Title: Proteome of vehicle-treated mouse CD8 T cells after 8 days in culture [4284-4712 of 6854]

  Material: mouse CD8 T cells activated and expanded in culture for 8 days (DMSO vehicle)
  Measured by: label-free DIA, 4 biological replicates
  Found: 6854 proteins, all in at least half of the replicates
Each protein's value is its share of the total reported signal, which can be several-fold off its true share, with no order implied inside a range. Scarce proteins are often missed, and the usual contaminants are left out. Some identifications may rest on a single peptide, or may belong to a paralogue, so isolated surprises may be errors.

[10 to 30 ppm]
  Acap2 – Arf-GAP with coiled-coil, ANK repeat and PH domain-containing protein 2
  Adck1 – AarF domain-containing protein kinase 1
  Adcy7 – Adenylate cyclase type 7
  Aen – Apoptosis-enhancing nuclease
  Aldh7a1 – Alpha-aminoadipic semialdehyde dehydrogenase
  Ankmy2 – Ankyrin repeat and MYND domain-containing protein 2
  Anln – Anillin
  Apobr – Apolipoprotein B receptor
  Arap2 – Arf-GAP with Rho-GAP domain, ANK repeat and PH domain-containing protein 2
  Armt1 – Damage-control phosphatase ARMT1
  Atn1 – Atrophin-1
  Atp2c1 – Calcium-transporting ATPase type 2C member 1
  Atp5mc2 – ATP synthase F(0) complex subunit C2, mitochondrial
  Atp6v1g1 – V-type proton ATPase subunit G 1
  Atpaf1 – ATP synthase mitochondrial F1 complex assembly factor 1
  Bard1 – BRCA1-associated RING domain protein 1
  Bid – BH3-interacting domain death agonist
  Birc3/Birc2 – Baculoviral IAP repeat-containing protein 3
  Bphl – Serine hydrolase BPHL
  Brap – BRCA1-associated protein
  Brat1 – Integrator complex assembly factor BRAT1
  Brd7 – Bromodomain-containing protein 7
  Brd9 – Bromodomain-containing protein 9
  Brpf1 – Peregrin
  Btg1 – Protein BTG1
  C1d – Nuclear nucleic acid-binding protein C1D
  Calcoco1 – Calcium-binding and coiled-coil domain-containing protein 1
  Cars2 – Probable cysteine--tRNA ligase, mitochondrial
  Ccdc9 – Coiled-coil domain-containing protein 9
  Ccnh – Cyclin-H
  Ccnt1 – Cyclin-T1
  Ccny – Cyclin-Y
  Cd96 – T-cell surface protein tactile
  Cep97 – Centrosomal protein of 97 kDa
  Cetn2 – Centrin-2
  Cfb – Complement factor B
  Chm – Rab proteins geranylgeranyltransferase component A 1
  Chpf – Chondroitin sulfate synthase 2
  Cisd3 – CDGSH iron-sulfur domain-containing protein 3, mitochondrial
  Clcn3 – H(+)/Cl(-) exchange transporter 3
  Clcn7 – H(+)/Cl(-) exchange transporter 7
  Cnpy4 – Protein canopy homolog 4
  Cog6 – Conserved oligomeric Golgi complex subunit 6
  Cops7b – COP9 signalosome complex subunit 7b
  Coq5 – 2-methoxy-6-polyprenyl-1,4-benzoquinol methylase, mitochondrial
  Coq9 – Ubiquinone biosynthesis protein COQ9, mitochondrial
  Ctso – Cathepsin O
  Dcaf1 – DDB1- and CUL4-associated factor 1
  Ddhd2 – Triacylglycerol hydrolase DDHD2
  Ddx49 – Probable ATP-dependent RNA helicase DDX49
  Desi1 – Desumoylating isopeptidase 1
  Dffa – DNA fragmentation factor subunit alpha
  Dguok – Deoxyguanosine kinase, mitochondrial
  Dhrs11 – Dehydrogenase/reductase SDR family member 11
  Dhx36 – ATP-dependent DNA/RNA helicase DHX36
  Diaph3 – Protein diaphanous homolog 3
  Dip2b – Disco-interacting protein 2 homolog B
  Dph2 – 2-(3-amino-3-carboxypropyl)histidine synthase subunit 2
  Dync1li2 – Cytoplasmic dynein 1 light intermediate chain 2
  Dynlt1 – Dynein light chain Tctex-type 1
  Efr3b/Efr3a – Protein EFR3 homolog B
  Eif4e2 – Eukaryotic translation initiation factor 4E type 2
  Elp5 – Elongator complex protein 5
  Enpp4 – Bis(5'-adenosyl)-triphosphatase enpp4
  Entpd1 – Ectonucleoside triphosphate diphosphohydrolase 1
  Epm2aip1 – EPM2A-interacting protein 1
  Epn1 – Epsin-1
  Erlin1 – Erlin-1
  Esf1 – ESF1 homolog
  Exoc1 – Exocyst complex component 1
  Exoc5 – Exocyst complex component 5
  Fam3a – Protein FAM3A
  Fam53c – Protein FAM53C
  Fam78a – Protein FAM78A
  Fbxo38 – F-box only protein 38
  Foxk2 – Forkhead box protein K2
  Fxr2 – RNA-binding protein FXR2
  Galt – Galactose-1-phosphate uridylyltransferase
  Gcsh – Glycine cleavage system H protein, mitochondrial
  Gde1 – Glycerophosphodiester phosphodiesterase 1
  Golim4 – Golgi integral membrane protein 4
  Golph3l – Golgi phosphoprotein 3-like
  Gopc – Golgi-associated PDZ and coiled-coil motif-containing protein
  Gripap1 – GRIP1-associated protein 1
  Guk1 – Guanylate kinase
  H1-6 – Histone H1t
  Hic1 – Hypermethylated in cancer 1 protein
  Hmgn2 – Non-histone chromosomal protein HMG-17
  Hmmr – Hyaluronan mediated motility receptor
  Hook3 – Protein Hook homolog 3
  Hsd17b11 – Estradiol 17-beta-dehydrogenase 11
  Hsf1 – Heat shock factor protein 1
  Hspa1b/Hspa1a – Heat shock 70 kDa protein 1B
  Hycc1 – Hyccin
  Impact – Protein IMPACT
  Ino80 – Chromatin-remodeling ATPase INO80
  Ipcef1 – Interactor protein for cytohesin exchange factors 1
  Irgq – Immunity-related GTPase family Q protein
  Isg20 – Interferon-stimulated gene 20 kDa protein
  Isoc2b – Isochorismatase domain-containing protein 2B
  Itm2c – Integral membrane protein 2C
  Itsn1 – Intersectin-1
  Jtb – Protein JTB
  Kansl1 – KAT8 regulatory NSL complex subunit 1
  Kansl3 – KAT8 regulatory NSL complex subunit 3
  Kat5 – Histone acetyltransferase KAT5
  Katna1 – Katanin p60 ATPase-containing subunit A1
  Kctd5 – BTB/POZ domain-containing protein KCTD5
  Kdm1b – Lysine-specific histone demethylase 1B
  Kif7/Kif21b – Kinesin-like protein KIF7
  Knl1 – Outer kinetochore KNL1 complex subunit KNL1
  Knop1 – Lysine-rich nucleolar protein 1
  Kras – GTPase KRas
  Kti12 – Protein KTI12 homolog
  L3mbtl3 – Lethal(3)malignant brain tumor-like protein 3
  Ldb1 – LIM domain-binding protein 1
  Leng8 – Leukocyte receptor cluster member 8 homolog
  Lmf1 – Lipase maturation factor 1
  Lrch1 – Leucine-rich repeat and calponin homology domain-containing protein 1
  Lsm14b – Protein LSM14 homolog B
  Mars2 – Methionine--tRNA ligase, mitochondrial
  Mau2 – MAU2 chromatid cohesion factor homolog
  Mbp – Myelin basic protein
  Med13 – Mediator of RNA polymerase II transcription subunit 13
  Med14 – Mediator of RNA polymerase II transcription subunit 14
  Med4 – Mediator of RNA polymerase II transcription subunit 4
  Mef2d – Myocyte-specific enhancer factor 2D
  Mettl1 – tRNA (guanine-N(7)-)-methyltransferase
  Mff – Mitochondrial fission factor
  Mier1 – Mesoderm induction early response protein 1
  Mios – GATOR2 complex protein MIOS
  Mitd1 – MIT domain-containing protein 1
  Mon2 – Protein MON2 homolog
  Morf4l2 – Mortality factor 4-like protein 2
  Mrpl10 – Large ribosomal subunit protein uL10m
  Mtf2 – Metal-response element-binding transcription factor 2
  Mtmr2 – Phosphatidylinositol-3,5-bisphosphate 3-phosphatase MTMR2
  Mtmr9 – Myotubularin-related protein 9
  Mus81 – Structure-specific endonuclease subunit MUS81
  Naa30 – N-alpha-acetyltransferase 30
  Napsa – Napsin-A
  Nat2 – Arylamine N-acetyltransferase 2
  Ncdn – Neurochondrin
  Neu1 – Sialidase-1
  Nin – Ninein
  Nuf2 – Kinetochore protein Nuf2
  Osbpl2 – Oxysterol-binding protein-related protein 2
  Osbpl9 – Oxysterol-binding protein-related protein 9
  Parl – Presenilin-associated rhomboid-like protein, mitochondrial
  Pde2a – cGMP-dependent 3',5'-cyclic phosphodiesterase
  Pea15 – Astrocytic phosphoprotein PEA-15
  Pex3 – Peroxisomal biogenesis factor 3
  Phpt1 – 14 kDa phosphohistidine phosphatase
  Phrf1 – PHD and RING finger domain-containing protein 1
  Pi4k2a – Phosphatidylinositol 4-kinase type 2-alpha
  Pigo – GPI ethanolamine phosphate transferase 3, catalytic subunit
  Pik3c2a – Phosphatidylinositol 4-phosphate 3-kinase C2 domain-containing subunit alpha
  Pisd – Phosphatidylserine decarboxylase proenzyme, mitochondrial
  Pitpnm1 – Membrane-associated phosphatidylinositol transfer protein 1
  Ppp4r1 – Serine/threonine-protein phosphatase 4 regulatory subunit 1
  Prag1 – Inactive tyrosine-protein kinase PRAG1
  Prdm10 – PR domain zinc finger protein 10
  Prmt7 – Protein arginine N-methyltransferase 7
  Psmg4 – Proteasome assembly chaperone 4
  Ptp4a1 – Protein tyrosine phosphatase type IVA 1
  Ptpn23 – Tyrosine-protein phosphatase non-receptor type 23
  Pxn – Paxillin
  Q80X32 – UPF0461 protein C5orf24 homolog
  Q8BGC1 – UPF0489 protein C5orf22 homolog
  Rab32 – Ras-related protein Rab-32
  Rabepk – Rab9 effector protein with kelch motifs
  Rad54l2 – Helicase ARIP4
  Raf1 – RAF proto-oncogene serine/threonine-protein kinase
  Ranbp10 – Ran-binding protein 10
  Rassf1 – Ras association domain-containing protein 1
  Rbm33 – RNA-binding protein 33
  Rex1bd – Required for excision 1-B domain-containing protein
  Rgs14 – Regulator of G-protein signaling 14
  Rhof – Rho-related GTP-binding protein RhoF
  Rinl – Ras and Rab interactor-like protein
  Rnasel – 2-5A-dependent ribonuclease
  Rps6kb2 – Ribosomal protein S6 kinase beta-2
  Rsbn1 – Lysine-specific demethylase 9
  Rtf2 – Replication termination factor 2
  Samd1 – Sterile alpha motif domain-containing protein 1
  Samd9l – Sterile alpha motif domain-containing protein 9-like
  Sap30 – Histone deacetylase complex subunit SAP30
  Scyl3 – Protein-associating with the carboxyl-terminal domain of ezrin
  Sec61g – Protein transport protein Sec61 subunit gamma
  Serinc3 – Serine incorporator 3
  Serpini1 – Neuroserpin
  Setd6 – N-lysine methyltransferase SETD6
  Shc1 – SHC-transforming protein 1
  Shprh – E3 ubiquitin-protein ligase SHPRH
  Sike1 – Suppressor of IKBKE 1
  Sipa1l1 – Signal-induced proliferation-associated 1-like protein 1
  Sirt1 – NAD-dependent protein deacetylase sirtuin-1
  Slc6a6 – Sodium- and chloride-dependent taurine transporter
  Slc9a8 – Sodium/hydrogen exchanger 8
  Smarcal1 – SWI/SNF-related matrix-associated actin-dependent regulator of chromatin subfamily A-like protein 1
  Smg1 – Serine/threonine-protein kinase SMG1
  Smim8 – Small integral membrane protein 8
  Snap29 – Synaptosomal-associated protein 29
  Snx20 – Sorting nexin-20
  Sp2 – Transcription factor Sp2
  Spata13 – Spermatogenesis-associated protein 13
  Spin1 – Spindlin-1
  Spryd7 – SPRY domain-containing protein 7
  Srfbp1 – Serum response factor-binding protein 1
  St8sia1 – Alpha-N-acetylneuraminide alpha-2,8-sialyltransferase
  Stx17 – Syntaxin-17
  Stx18 – Syntaxin-18
  Stxbp3 – Syntaxin-binding protein 3
  Supt7l – STAGA complex 65 subunit gamma
  Sytl2 – Synaptotagmin-like protein 2
  Szrd1 – SUZ RNA-binding domain-containing
  Taf7 – Transcription initiation factor TFIID subunit 7
  Taf8 – Transcription initiation factor TFIID subunit 8
  Tbc1d2b – TBC1 domain family member 2B
  Tdrd3 – Tudor domain-containing protein 3
  Terb1 – Telomere repeats-binding bouquet formation protein 1
  Tm7sf2 – Delta(14)-sterol reductase TM7SF2
  Tmem223 – Transmembrane protein 223
  Tmem256 – Transmembrane protein 256
  Tmem9b – Transmembrane protein 9B
  Tpcn1 – Two pore calcium channel protein 1
  Tprg1l – Tumor protein p63-regulated gene 1-like protein
  Tram1 – Translocating chain-associated membrane protein 1
  Trappc11 – Trafficking protein particle complex subunit 11
  Trim34a – E3 ubiquitin-protein ligase TRIM34A
  Ttc27 – Tetratricopeptide repeat protein 27
  Ttc38 – Tetratricopeptide repeat protein 38
  Ttyh3 – Protein tweety homolog 3
  Uap1 – UDP-N-acetylhexosamine pyrophosphorylase
  Ube2t – Ubiquitin-conjugating enzyme E2 T
  Ubp1/Tfcp2 – Upstream-binding protein 1
  Uck2 – Uridine-cytidine kinase 2
  Uprt – Uracil phosphoribosyltransferase homolog
  Uqcc4 – Ubiquinol-cytochrome c reductase complex assembly factor 4
  Usp16 – Ubiquitin carboxyl-terminal hydrolase 16
  Usp38 – Ubiquitin carboxyl-terminal hydrolase 38
  Washc2 – WASH complex subunit 2
  Wdr62 – WD repeat-containing protein 62
  Zhx3 – Zinc fingers and homeoboxes protein 3
  Znf148 – Zinc finger protein 148
  Znf511 – Zinc finger protein 511
  Znf598 – E3 ubiquitin-protein ligase ZNF598
  Znf668 – Zinc finger protein 668

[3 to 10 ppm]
  Abcc1 – Multidrug resistance-associated protein 1
  Abhd14b – Putative protein-lysine deacylase ABHD14B
  Acss2 – Acetyl-coenzyme A synthetase, cytoplasmic
  Actr8 – Actin-related protein 8
  Ahdc1 – Transcription factor Gibbin
  Airim – AFG2-interacting ribosome maturation factor
  Arb2a – Cotranscriptional regulator ARB2A
  Arhgap12 – Rho GTPase-activating protein 12
  Ascc2 – Activating signal cointegrator 1 complex subunit 2
  Atp11c – Phospholipid-transporting ATPase 11C
  Atp13a3 – Polyamine-transporting ATPase 13A3
  Atxn1 – Ataxin-1
  Bad – Bcl2-associated agonist of cell death
  Bbx – HMG box transcription factor BBX
  Becn1 – Beclin-1
  Birc5 – Baculoviral IAP repeat-containing protein 5
  Borcs6 – BLOC-1-related complex subunit 6
  C2cd5 – C2 domain-containing protein 5
  Cant1 – Soluble calcium-activated nucleotidase 1
  Casp7 – Caspase-7
  Ccdc6 – Coiled-coil domain-containing protein 6
  Ccz1 – Vacuolar fusion protein CCZ1 homolog
  Cd84 – SLAM family member 5
  Cdc20 – Cell division cycle protein 20 homolog
  Cdk13 – Cyclin-dependent kinase 13
  Cenpl – Centromere protein L
  Cenpq – Centromere protein Q
  Cep57 – Centrosomal protein of 57 kDa
  Cetn3 – Centrin-3
  Chd1l – Chromodomain-helicase-DNA-binding protein 1-like
  Chek2 – Serine/threonine-protein kinase Chk2
  Chmp1b2 – Charged multivesicular body protein 1B2
  Cmip – C-Maf-inducing protein
  Cnot8 – CCR4-NOT transcription complex subunit 8
  Cobll1 – Cordon-bleu protein-like 1
  Col6a1 – Collagen alpha-1(VI) chain
  Ctla4 – Cytotoxic T-lymphocyte protein 4
  Ctu1 – Cytoplasmic tRNA 2-thiolation protein 1
  Cul4a – Cullin-4A
  Cytip – Cytohesin-interacting protein
  Dalrd3 – DALR anticodon-binding domain-containing protein 3
  Dgke – Diacylglycerol kinase epsilon
  Dhx58 – ATP-dependent RNA helicase DHX58
  Diaph2 – Protein diaphanous homolog 2
  Dph5 – Diphthine methyl ester synthase
  DSCC1 – Sister chromatid cohesion protein DCC1
  Ell – RNA polymerase II elongation factor ELL
  Eppk1/Plec – Epiplakin
  Eral1 – GTPase Era, mitochondrial
  Eri3 – ERI1 exoribonuclease 3
  Etfbkmt – Electron transfer flavoprotein beta subunit lysine methyltransferase
  Etv6 – Transcription factor ETV6
  Ext2 – Exostosin-2
  Fbxo3 – F-box only protein 3
  Fra10ac1 – Protein FRA10AC1 homolog
  Gdpgp1 – GDP-D-glucose phosphorylase 1
  Gemin2 – Gem-associated protein 2
  Gemin7 – Gem-associated protein 7
  Gmnn – Geminin
  Gosr1 – Golgi SNAP receptor complex member 1
  Gpn3 – GPN-loop GTPase 3
  Gtf3c4 – General transcription factor 3C polypeptide 4
  Haus4 – HAUS augmin-like complex subunit 4
  Haus7 – HAUS augmin-like complex subunit 7
  Hcfc2 – Host cell factor 2
  Heatr6 – HEAT repeat-containing protein 6
  Hgsnat – Heparan-alpha-glucosaminide N-acetyltransferase
  Hmbs – Porphobilinogen deaminase
  Hmgcr – 3-hydroxy-3-methylglutaryl-coenzyme A reductase
  Ifi208 – Interferon-activable protein 208
  Il12rb1 – Interleukin-12 receptor subunit beta-1
  Irf2 – Interferon regulatory factor 2
  Jade2 – E3 ubiquitin-protein ligase Jade-2
  Kat6a – Histone acetyltransferase KAT6A
  Kat8 – Histone acetyltransferase KAT8
  Kif1c/Kif1b – Kinesin-like protein KIF1C
  Limk2 – LIM domain kinase 2
  Lims2/Lims1 – LIM and senescent cell antigen-like-containing domain protein 2
  Lpcat1 – Lysophosphatidylcholine acyltransferase 1
  Mcat – Malonyl-CoA-acyl carrier protein transacylase, mitochondrial
  Mcee – Methylmalonyl-CoA epimerase, mitochondrial
  Mcm10 – Protein MCM10 homolog
  Mettl3 – N(6)-adenosine-methyltransferase catalytic subunit METTL3
  Mgat4a – Alpha-1,3-mannosyl-glycoprotein 4-beta-N-acetylglucosaminyltransferase A
  Mief1 – Mitochondrial dynamics protein MID51
  Mpg – DNA-3-methyladenine glycosylase
  Mppe1 – Metallophosphoesterase 1
  Mrpl32 – Large ribosomal subunit protein bL32m
  Mrpl52 – Large ribosomal subunit protein mL52
  Mt2 – Metallothionein-2
  Mtfr2 – Mitochondrial fission regulator 2
  Mtx2 – Metaxin-2
  Nde1 – Nuclear distribution protein nudE homolog 1
  Ndufaf5 – Arginine-hydroxylase NDUFAF5, mitochondrial
  Nemp2 – Nuclear envelope integral membrane protein 2
  Nfkbiz – NF-kappa-B inhibitor zeta
  Nfyb – Nuclear transcription factor Y subunit beta
  Notch1 – Neurogenic locus notch homolog protein 1
  Nr2c2 – Nuclear receptor subfamily 2 group C member 2
  Nsun4 – 5-cytosine rRNA methyltransferase NSUN4
  Nup42 – Nucleoporin NUP42
  Papss1 – Bifunctional 3'-phosphoadenosine 5'-phosphosulfate synthase 1
  Pbxip1 – Pre-B-cell leukemia transcription factor-interacting protein 1
  Pik3r2/Pik3r1 – Phosphatidylinositol 3-kinase regulatory subunit beta
  Pik3r5 – Phosphoinositide 3-kinase regulatory subunit 5
  Pms2 – Mismatch repair endonuclease PMS2
  Polr2f – DNA-directed RNA polymerases I, II, and III subunit RPABC2
  Polr3c – DNA-directed RNA polymerase III subunit RPC3
  Ppp1r21 – Protein phosphatase 1 regulatory subunit 21
  Prkdc – DNA-dependent protein kinase catalytic subunit
  Prkrip1 – PRKR-interacting protein 1
  Prorsd1 – Prolyl-tRNA synthetase associated domain-containing protein 1
  Ptms – Parathymosin
  Ptpn12 – Tyrosine-protein phosphatase non-receptor type 12
  Pus7l – Pseudouridylate synthase PUS7L
  Pwwp3a – PWWP domain-containing DNA repair factor 3A
  Q8C708 – Transmembrane protein C16orf54 homolog
  Q9CWU4 – UPF0690 protein C1orf52 homolog
  Ralgapb – Ral GTPase-activating protein subunit beta
  Rfx5 – DNA-binding protein Rfx5
  Rilpl2/Rilpl1 – RILP-like protein 2
  Rnf169 – E3 ubiquitin-protein ligase RNF169
  Rtn4ip1 – NAD(P)H oxidoreductase RTN4IP1, mitochondrial
  Rwdd1 – RWD domain-containing protein 1
  S1pr1 – Sphingosine 1-phosphate receptor 1
  Scrn2 – Secernin-2
  Sgo2a – Shugoshin 2A
  Sh2d3c – SH2 domain-containing protein 3C
  Shoc2 – Leucine-rich repeat protein SHOC-2
  Slc12a2 – Solute carrier family 12 member 2
  Slc12a6/Slc12a4/Slc12a7 – Solute carrier family 12 member 6
  Slc16a3 – Monocarboxylate transporter 4
  Slc35a3 – UDP-N-acetylglucosamine transporter
  Smarcad1 – SWI/SNF-related matrix-associated actin-dependent regulator of chromatin subfamily A containing DEAD/H box 1
  Smg6 – Telomerase-binding protein EST1A
  Smpdl3a – Cyclic GMP-AMP phosphodiesterase SMPDL3A
  Smurf1 – E3 ubiquitin-protein ligase SMURF1
  Snupn – Snurportin-1
  Sp3 – Transcription factor Sp3
  Spast – Spastin
  Spryd4 – SPRY domain-containing protein 4
  Sqor – Sulfide:quinone oxidoreductase, mitochondrial
  St3gal4 – CMP-N-acetylneuraminate-beta-galactosamide-alpha-2,3-sialyltransferase 4
  Stau1 – Double-stranded RNA-binding protein Staufen homolog 1
  Susd6 – Sushi domain-containing protein 6
  Sytl3 – Synaptotagmin-like protein 3
  Tacc1 – Transforming acidic coiled-coil-containing protein 1
  Tada1 – Transcriptional adapter 1
  Tanc1 – Protein TANC1
  Tbc1d5 – TBC1 domain family member 5
  Tbcc – Tubulin-specific chaperone C
  Tbl1x – F-box-like/WD repeat-containing protein TBL1X
  Ten1 – CST complex subunit TEN1
  Tmc6 – Transmembrane channel-like protein 6
  Tmco6 – Transmembrane and coiled-coil domain-containing protein 6
  Tmem106a – Transmembrane protein 106A
  Tmem168 – Transmembrane protein 168
  Tnks1bp1 – 182 kDa tankyrase-1-binding protein
  Top3b – DNA topoisomerase 3-beta-1
  Tp53rkb – EKC/KEOPS complex subunit Tp53rkb
  Tprn – Taperin
  Trappc9 – Trafficking protein particle complex subunit 9
  Trmu – Mitochondrial tRNA-specific 2-thiouridylase 1
  Tsen54 – tRNA-splicing endonuclease subunit Sen54
  Ttf2 – Transcription termination factor 2
  Txk – Tyrosine-protein kinase TXK
  Ubash3b – Ubiquitin-associated and SH3 domain-containing protein B
  Ube2e1 – Ubiquitin-conjugating enzyme E2 E1
  Ube2e3/Ube2e2 – Ubiquitin-conjugating enzyme E2 E3
  Uckl1 – Uridine-cytidine kinase-like 1
  Uevld – Ubiquitin-conjugating enzyme E2 variant 3
  Wdr90 – WD repeat-containing protein 90
  Wipi2 – WD repeat domain phosphoinositide-interacting protein 2
  Ypel5 – Protein yippee-like 5
  Yrdc – Threonylcarbamoyl-AMP synthase
  Ythdc2 – 3'-5' RNA helicase YTHDC2
  Ythdf2 – YTH domain-containing family protein 2
  Zdhhc18 – Palmitoyltransferase ZDHHC18
  Zfyve19 – Abscission/NoCut checkpoint regulator
  Znf263 – Zinc finger protein 263
  Znf280d/Znf280c – Zinc finger protein 280D